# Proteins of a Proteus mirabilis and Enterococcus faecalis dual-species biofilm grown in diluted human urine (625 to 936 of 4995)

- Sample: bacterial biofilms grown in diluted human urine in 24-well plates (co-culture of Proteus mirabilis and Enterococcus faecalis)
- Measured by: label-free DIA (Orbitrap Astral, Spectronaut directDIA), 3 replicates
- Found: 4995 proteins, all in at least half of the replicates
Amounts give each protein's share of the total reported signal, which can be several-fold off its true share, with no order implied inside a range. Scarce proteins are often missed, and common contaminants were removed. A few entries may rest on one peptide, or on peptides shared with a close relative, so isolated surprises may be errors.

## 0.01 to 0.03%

| gene or accession | name | organism |
| --- | --- | --- |
| accD | Acetyl-coenzyme A carboxylase carboxyl transferase subunit beta | Proteus mirabilis |
| argA | Amino-acid acetyltransferase | Proteus mirabilis |
| argE | Acetylornithine deacetylase | Proteus mirabilis |
| argS | Arginine--tRNA ligase | Proteus mirabilis |
| arnB | UDP-4-amino-4-deoxy-L-arabinose--oxoglutarate aminotransferase | Proteus mirabilis |
| aroC | Chorismate synthase | Proteus mirabilis |
| asnA | Aspartate--ammonia ligase | Proteus mirabilis |
| atpB | ATP synthase subunit a | Proteus mirabilis |
| clpX | ATP-dependent Clp protease ATP-binding subunit ClpX | Proteus mirabilis |
| cmk | Cytidylate kinase | Enterococcus faecalis |
| cysS | Cysteine--tRNA ligase | Proteus mirabilis |
| dadA | D-amino acid dehydrogenase | Proteus mirabilis |
| dapE | Succinyl-diaminopimelate desuccinylase | Proteus mirabilis |
| dcd | dCTP deaminase | Proteus mirabilis |
| deoA | Thymidine phosphorylase | Proteus mirabilis |
| deoB | Phosphopentomutase | Proteus mirabilis |
| der | GTPase Der | Proteus mirabilis |
| dnaJ | Chaperone protein DnaJ | Enterococcus faecalis |
| dxs | 1-deoxy-D-xylulose-5-phosphate synthase | Proteus mirabilis |
| EF_0241 | UPF0145 protein EF_0241 | Enterococcus faecalis |
| EF_1165 | Nucleotide-binding protein EF_1165 | Enterococcus faecalis |
| EF_1734 | UPF0154 protein EF_1734 | Enterococcus faecalis |
| ezrA | Septation ring formation regulator EzrA | Enterococcus faecalis |
| fbp | Fructose-1,6-bisphosphatase class 1 | Proteus mirabilis |
| galK | Galactokinase | Proteus mirabilis |
| gcvH | Glycine cleavage system H protein | Proteus mirabilis |
| gcvT | Aminomethyltransferase | Proteus mirabilis |
| glmU | Bifunctional protein GlmU | Proteus mirabilis |
| glnS | Glutamine--tRNA ligase | Proteus mirabilis |
| glyS | Glycine--tRNA ligase beta subunit | Proteus mirabilis |
| hemC | Porphobilinogen deaminase | Proteus mirabilis |
| hemH | Ferrochelatase | Proteus mirabilis |
| hslV | ATP-dependent protease subunit HslV | Proteus mirabilis |
| ilvD | Dihydroxy-acid dehydratase | Proteus mirabilis |
| ispG | 4-hydroxy-3-methylbut-2-en-1-yl diphosphate synthase (flavodoxin) | Proteus mirabilis |
| lepA | Elongation factor 4 | Proteus mirabilis |
| leuA | 2-isopropylmalate synthase | Proteus mirabilis |
| leuC | 3-isopropylmalate dehydratase large subunit | Proteus mirabilis |
| lysS | Lysine--tRNA ligase | Proteus mirabilis |
| mnmA | tRNA-specific 2-thiouridylase MnmA | Proteus mirabilis |
| mnmE | tRNA modification GTPase MnmE | Proteus mirabilis |
| mqo | Probable malate:quinone oxidoreductase | Proteus mirabilis |
| murC | UDP-N-acetylmuramate--L-alanine ligase | Enterococcus faecalis |
| murG | UDP-N-acetylglucosamine--N-acetylmuramyl-(pentapeptide) pyrophosphoryl-undecaprenol N-acetylglucosamine transferase | Proteus mirabilis |
| nadE | NH(3)-dependent NAD(+) synthetase | Enterococcus faecalis |
| nagB | Glucosamine-6-phosphate deaminase | Enterococcus faecalis |
| nagZ | Beta-hexosaminidase | Proteus mirabilis |
| nanE | Putative N-acetylmannosamine-6-phosphate 2-epimerase | Proteus mirabilis |
| nuoC | NADH-quinone oxidoreductase subunit C/D | Proteus mirabilis |
| panB | 3-methyl-2-oxobutanoate hydroxymethyltransferase | Proteus mirabilis |
| pepA | Probable cytosol aminopeptidase | Proteus mirabilis |
| pmfD | Chaperone protein PmfD | Proteus mirabilis |
| PMI0103 | Nucleotide-binding protein PMI0103 | Proteus mirabilis |
| prfC | Peptide chain release factor 3 | Proteus mirabilis |
| prmA | Ribosomal protein L11 methyltransferase | Proteus mirabilis |
| proA | Gamma-glutamyl phosphate reductase | Proteus mirabilis |
| proQ | RNA chaperone ProQ | Proteus mirabilis |
| purA | Adenylosuccinate synthetase | Enterococcus faecalis |
| purR | HTH-type transcriptional repressor PurR | Proteus mirabilis |
| pyrC | Dihydroorotase | Enterococcus faecalis |
| pyrI | Aspartate carbamoyltransferase regulatory chain | Proteus mirabilis |
| rdgC | Recombination-associated protein RdgC | Proteus mirabilis |
| rplD | Large ribosomal subunit protein uL4 | Proteus mirabilis |
| rpoZ | DNA-directed RNA polymerase subunit omega | Proteus mirabilis |
| rsmH | Ribosomal RNA small subunit methyltransferase H | Proteus mirabilis |
| siaT | Sodium/sialic acid symporter SiaT | Proteus mirabilis |
| sthA | Soluble pyridine nucleotide transhydrogenase | Proteus mirabilis |
| uxuA | Mannonate dehydratase | Enterococcus faecalis |
| WP_000102485.1 | dihydrolipoyl dehydrogenase |  |
| WP_000130100.1 | 30S ribosomal protein S17 |  |
| WP_000135199.1 | 30S ribosomal protein S18 |  |
| WP_000153502.1 | glyceraldehyde-3-phosphate dehydrogenase |  |
| WP_000204137.1 |  |  |
| WP_000353897.1 | NupC/NupG family nucleoside CNT transporter |  |
| WP_000491135.1 | L-lysine exporter LysO |  |
| WP_000595547.1 | capsule biosynthesis GfcC family protein |  |
| WP_000704419.1 | ATP-binding protein |  |
| WP_001026276.1 | co-chaperone GroES |  |
| WP_001044024.1 | ABC transporter ATP-binding protein |  |
| WP_001162094.1 | DNA-directed RNA polymerase subunit alpha |  |
| WP_001216676.1 | 30S ribosomal protein S6 |  |
| WP_001296301.1 | MurR/RpiR family transcriptional regulator |  |
| WP_002354727.1 | DUF917 domain-containing protein |  |
| WP_002354867.1 | DNA mismatch repair protein MutS |  |
| WP_002354943.1 | oligopeptide ABC transporter permease Opp2B |  |
| WP_002354984.1 | polyribonucleotide nucleotidyltransferase |  |
| WP_002355121.1 | cold-shock protein |  |
| WP_002355155.1 | MalY/PatB family protein |  |
| WP_002355240.1 | DUF4822 domain-containing protein |  |
| WP_002355249.1 | acyl-CoA synthetase FdrA |  |
| WP_002355441.1 | VOC family protein |  |
| WP_002355527.1 | HIT family protein |  |
| WP_002355625.1 | RNase adapter RapZ |  |
| WP_002355787.1 | oligopeptide ABC transporter permease Opp1C |  |
| WP_002355795.1 | oligopeptide ABC transporter ATP-binding protein Opp1F |  |
| WP_002355809.1 | response regulator transcription factor |  |
| WP_002355910.1 | Gfo/Idh/MocA family oxidoreductase |  |
| WP_002355963.1 | response regulator transcription factor |  |
| WP_002356027.1 | ATP-binding cassette domain-containing protein |  |
| WP_002356274.1 | NAD(P)-dependent oxidoreductase |  |
| WP_002356285.1 | acetyl-CoA carboxylase biotin carboxyl carrier protein |  |
| WP_002356447.1 | toxic anion resistance protein |  |
| WP_002356454.1 | 5'-methylthioadenosine/adenosylhomocysteine nucleosidase |  |
| WP_002356543.1 | (4Fe-4S)-binding protein |  |
| WP_002356780.1 | proline--tRNA ligase |  |
| WP_002356808.1 | adenylosuccinate lyase |  |
| WP_002356917.1 | glycerol-3-phosphate cytidylyltransferase |  |
| WP_002356925.1 | tRNA (adenosine(37)-N6)-dimethylallyltransferase MiaA |  |
| WP_002357075.1 | 50S ribosomal protein L11 methyltransferase |  |
| WP_002357079.1 | bifunctional (p)ppGpp synthetase/guanosine-3',5'-bis(diphosphate) 3'-pyrophosphohydrolase |  |
| WP_002357436.1 | hypothetical protein |  |
| WP_002357444.1 | DegV family protein |  |
| WP_002357641.1 | S1-like domain-containing RNA-binding protein |  |
| WP_002357750.1 | cold-shock protein |  |
| WP_002357800.1 | GntR family transcriptional regulator |  |
| WP_002357808.1 | flotillin family protein |  |
| WP_002357862.1 | transcription termination factor NusA |  |
| WP_002357947.1 | response regulator YycF |  |
| WP_002358737.1 | PEP phosphonomutase |  |
| WP_002358931.1 | plasmid sex pheromone cAM373 precursor |  |
| WP_002359210.1 | DNA topoisomerase (ATP-hydrolyzing) subunit B |  |
| WP_002359353.1 | M20 family metallopeptidase |  |
| WP_002361133.1 | family 1 glycosylhydrolase |  |
| WP_002361339.1 | DNA polymerase I |  |
| WP_002362155.1 | translation elongation factor 4 |  |
| WP_002362158.1 | ATP-dependent chaperone ClpB |  |
| WP_002362655.1 | DNA polymerase III subunit delta |  |
| WP_002365496.1 | LutB/LldF family L-lactate oxidation iron-sulfur protein |  |
| WP_002365627.1 | V-type ATPase subunit E |  |
| WP_002367214.1 | M42 family metallopeptidase |  |
| WP_002368622.1 | PIN/TRAM domain-containing protein |  |
| WP_002369623.1 | glutamate racemase |  |
| WP_002377826.1 | carboxypeptidase M32 |  |
| WP_002379086.1 | hypothetical protein |  |
| WP_002379669.1 | glycine--tRNA ligase subunit alpha |  |
| WP_002379802.1 | YkuJ family protein |  |
| WP_002381304.1 | oligopeptide ABC transporter permease Opp1B |  |
| WP_002381806.1 | hypothetical protein |  |
| WP_002382263.1 | extracellular solute-binding protein |  |
| WP_002382324.1 | DegV family protein |  |
| WP_002383526.1 | sodium ion-translocating decarboxylase subunit beta |  |
| WP_002383673.1 | Na+/H+ antiporter NhaC |  |
| WP_002383759.1 | hypothetical protein |  |
| WP_002385249.1 | universal stress protein |  |
| WP_002385984.1 | helix-turn-helix domain-containing protein |  |
| WP_002390179.1 | Xaa-Pro peptidase family protein |  |
| WP_002391520.1 | PTS mannitol-specific transporter subunit IIBC |  |
| WP_002394769.1 | amidohydrolase |  |
| WP_002396453.1 |  |  |
| WP_002404107.1 | pyruvate, water dikinase regulatory protein |  |
| WP_002413272.1 |  |  |
| WP_002413296.1 |  |  |
| WP_002413498.1 |  |  |
| WP_002413592.1 |  |  |
| WP_002413699.1 | glycine--tRNA ligase subunit beta |  |
| WP_002413705.1 |  |  |
| WP_002413837.1 |  |  |
| WP_002413856.1 |  |  |
| WP_002413861.1 |  |  |
| WP_002413926.1 |  |  |
| WP_002413954.1 |  |  |
| WP_002414077.1 |  |  |
| WP_002414112.1 |  |  |
| WP_004242536.1 | DUF5339 domain-containing protein |  |
| WP_004242581.1 | hexitol phosphatase HxpB |  |
| WP_004242695.1 | glyoxylate/hydroxypyruvate reductase GhrA |  |
| WP_004242757.1 | zinc ABC transporter substrate-binding protein ZnuA |  |
| WP_004242765.1 | pyruvate kinase |  |
| WP_004242768.1 | glucose-6-phosphate dehydrogenase |  |
| WP_004242837.1 | NAD(P)H-quinone oxidoreductase |  |
| WP_004242991.1 | bifunctional NADP-dependent 3-hydroxy acid dehydrogenase/3-hydroxypropionate dehydrogenase YdfG |  |
| WP_004243046.1 | type I DNA topoisomerase |  |
| WP_004243057.1 | L-threonylcarbamoyladenylate synthase |  |
| WP_004243102.1 | phage shock protein PspA |  |
| WP_004243158.1 | cysteine desulfuration protein SufE |  |
| WP_004243162.1 | Fe-S cluster assembly protein SufD |  |
| WP_004243163.1 | Fe-S cluster assembly ATPase SufC |  |
| WP_004243182.1 | Lrp/AsnC family transcriptional regulator |  |
| WP_004243285.1 | CDP-diacylglycerol--glycerol-3-phosphate 3-phosphatidyltransferase |  |
| WP_004243288.1 | nitroreductase family protein |  |
| WP_004243612.1 | DUF924 family protein |  |
| WP_004243669.1 | 1,4-dihydroxy-2-naphthoyl-CoA synthase |  |
| WP_004243724.1 | PTS sugar transporter subunit IIA |  |
| WP_004243769.1 | YfcZ/YiiS family protein |  |
| WP_004243801.1 | cysteine synthase CysM |  |
| WP_004243816.1 | outer membrane protein assembly factor BamB |  |
| WP_004243865.1 | nitrogen regulatory protein P-II |  |
| WP_004243977.1 | IreA family TonB-dependent siderophore receptor |  |
| WP_004243985.1 | UDP-glucose--hexose-1-phosphate uridylyltransferase |  |
| WP_004243991.1 | DUF465 domain-containing protein |  |
| WP_004244004.1 | NAD(P)H-dependent oxidoreductase |  |
| WP_004244121.1 | UDP-N-acetylmuramoyl-L-alanyl-D-glutamate--2,6-diaminopimelate ligase |  |
| WP_004244176.1 | sodium:alanine symporter family protein |  |
| WP_004244262.1 | co-chaperone YbbN |  |
| WP_004244266.1 | Cu(I)-responsive transcriptional regulator |  |
| WP_004244365.1 | methionine gamma-lyase |  |
| WP_004244382.1 | ferric iron uptake transcriptional regulator |  |
| WP_004244384.1 | flavodoxin FldA |  |
| WP_004244423.1 | cytochrome d ubiquinol oxidase subunit II |  |
| WP_004244437.1 | Tol-Pal system beta propeller repeat protein TolB |  |
| WP_004244442.1 | 3-deoxy-7-phosphoheptulonate synthase AroG |  |
| WP_004244796.1 | CsbD family protein |  |
| WP_004244798.1 | FAD:protein FMN transferase |  |
| WP_004244799.1 | NADH:ubiquinone reductase (Na(+)-transporting) subunit F |  |
| WP_004244924.1 | MR/P fimbria assembly chaperone MrpD |  |
| WP_004245150.1 | aldehyde ferredoxin oxidoreductase |  |
| WP_004245190.1 | cystathionine beta-lyase |  |
| WP_004245295.1 | phospholipid-binding protein MlaC |  |
| WP_004245303.1 | lipopolysaccharide ABC transporter substrate-binding protein LptA |  |
| WP_004245324.1 | deaminated glutathione amidase |  |
| WP_004245406.1 | glycerol-3-phosphate transporter |  |
| WP_004245478.1 | type I methionyl aminopeptidase |  |
| WP_004245538.1 | peptidylprolyl isomerase SurA |  |
| WP_004245559.1 | outer membrane channel protein TolC |  |
| WP_004245887.1 | spermidine/putrescine ABC transporter substrate-binding protein PotD |  |
| WP_004246045.1 | LPS assembly lipoprotein LptE |  |
| WP_004246195.1 | ornithine carbamoyltransferase |  |
| WP_004246204.1 | hypothetical protein |  |
| WP_004246271.1 | YtfJ family protein |  |
| WP_004246348.1 | UDP-N-acetyl-D-mannosamine dehydrogenase |  |
| WP_004246391.1 | ubiquinone-dependent pyruvate dehydrogenase |  |
| WP_004246396.1 | M20 family metallopeptidase |  |
| WP_004246504.1 | DNA topoisomerase (ATP-hydrolyzing) subunit B |  |
| WP_004246537.1 | formate dehydrogenase subunit beta |  |
| WP_004246571.1 | M20 family metallopeptidase |  |
| WP_004246586.1 | glutamine--fructose-6-phosphate transaminase (isomerizing) |  |
| WP_004246687.1 | N-acetylneuraminate anomerase |  |
| WP_004246748.1 | glycerol-3-phosphate dehydrogenase |  |
| WP_004246802.1 | ribosome-dependent GTPase TypA |  |
| WP_004246855.1 | FAD-dependent oxidoreductase |  |
| WP_004246869.1 | peptidylprolyl isomerase A |  |
| WP_004246873.1 | OsmC family protein |  |
| WP_004246891.1 | transcriptional regulator |  |
| WP_004247021.1 | cold-shock protein |  |
| WP_004247070.1 | D-lactate dehydrogenase |  |
| WP_004247073.1 | PTS system regulator TmaR |  |
| WP_004247112.1 | cupin domain-containing protein |  |
| WP_004247214.1 | ribose ABC transporter substrate-binding protein RbsB |  |
| WP_004247313.1 | ABC transporter substrate-binding protein |  |
| WP_004247342.1 | Zn-dependent hydrolase |  |
| WP_004247401.1 | recombinase RecA |  |
| WP_004247405.1 | 3-deoxy-7-phosphoheptulonate synthase |  |
| WP_004247540.1 | type 2 GTP cyclohydrolase I |  |
| WP_004247618.1 | thioredoxin-disulfide reductase |  |
| WP_004247821.1 | beta-ketoacyl-ACP synthase III |  |
| WP_004247827.1 | purine nucleoside phosphoramidase |  |
| WP_004248145.1 | DUF4377 domain-containing protein |  |
| WP_004248202.1 | hypothetical protein |  |
| WP_004248283.1 | glycine cleavage system transcriptional repressor |  |
| WP_004248310.1 | L-serine ammonia-lyase |  |
| WP_004248375.1 | DNA topoisomerase (ATP-hydrolyzing) subunit A |  |
| WP_004248380.1 | YfaZ family outer membrane protein |  |
| WP_004248458.1 | signal peptidase I |  |
| WP_004248530.1 | YecA family protein |  |
| WP_004248574.1 | agmatinase |  |
| WP_004248686.1 |  |  |
| WP_004248956.1 | homoserine kinase |  |
| WP_004249150.1 | phosphogluconate dehydratase |  |
| WP_004249430.1 | dihydroxyacetone kinase subunit DhaL |  |
| WP_004249583.1 | GNAT family N-acetyltransferase |  |
| WP_004249898.1 | ferredoxin--NADP(+) reductase |  |
| WP_004250259.1 | FAD/NAD(P)-binding oxidoreductase |  |
| WP_004250735.1 | mechanosensitive ion channel family protein |  |
| WP_004251413.1 | fimbrial protein |  |
| WP_004251473.1 | universal stress protein |  |
| WP_004252118.1 | MmgE/PrpD family protein |  |
| WP_004252248.1 | class 1b ribonucleoside-diphosphate reductase subunit alpha |  |
| WP_004252690.1 | outer membrane lipid asymmetry maintenance protein MlaD |  |
| WP_004252953.1 | valine--tRNA ligase |  |
| WP_012367433.1 |  |  |
| WP_012367480.1 | lipoprotein |  |
| WP_012367487.1 | diaminopimelate dehydrogenase |  |
| WP_012367638.1 | hypothetical protein |  |
| WP_012367656.1 |  |  |
| WP_012367675.1 | 6-phosphogluconolactonase |  |
| WP_012367686.1 | molybdopterin molybdotransferase MoeA |  |
| WP_012367715.1 | chromosome partition protein MukB |  |
| WP_012367768.1 | adenylosuccinate lyase |  |
| WP_012367886.1 |  |  |
| WP_012367904.1 | alkyl hydroperoxide reductase subunit F |  |
| WP_012367931.1 | aminotransferase class I/II-fold pyridoxal phosphate-dependent enzyme |  |
| WP_012367988.1 | TonB-dependent hemoglobin/transferrin/lactoferrin family receptor |  |
| WP_012368000.1 | porphobilinogen synthase |  |
| WP_012368050.1 | trifunctional transcriptional regulator/proline dehydrogenase/L-glutamate gamma-semialdehyde dehydrogenase |  |
| WP_012368080.1 |  |  |
| WP_012368102.1 |  |  |
| WP_012368132.1 |  |  |
| WP_012368171.1 |  |  |
| WP_012368315.1 | pitrilysin |  |
| WP_012368417.1 | ABC transporter substrate-binding protein |  |
| WP_012368425.1 | transcriptional regulator |  |
| WP_012368521.1 | dipeptide ABC transporter ATP-binding protein |  |
| WP_012368589.1 | SDR family oxidoreductase |  |
| WP_012368597.1 | SPOR domain-containing protein |  |
| WP_012368719.1 |  |  |
| WP_012368729.1 | ribosome assembly RNA-binding protein YhbY |  |
| WP_012368752.1 | nucleoid-associated protein |  |
| WP_012368831.1 | ribonuclease |  |
| WP_012368849.1 | penicillin-binding protein activator |  |
| WP_012368874.1 | TrbG/VirB9 family P-type conjugative transfer protein |  |
| WP_012368875.1 | VirB10/TraB/TrbI family type IV secretion system protein |  |
| WP_012368876.1 | P-type DNA transfer ATPase VirB11 |  |
| WP_012368891.1 | colicin-like pore-forming protein |  |
| WP_014524949.1 |  |  |
| WP_014525015.1 |  |  |
| WP_026090429.1 | YciK family oxidoreductase |  |
| WP_029693203.1 |  |  |
| WP_033072556.1 | ribosome silencing factor |  |
| WP_036894229.1 | gamma-glutamyltransferase |  |
| WP_080544259.1 | formate dehydrogenase subunit alpha |  |
| WP_086935855.1 |  |  |
| WP_223293380.1 | insulinase family protein |  |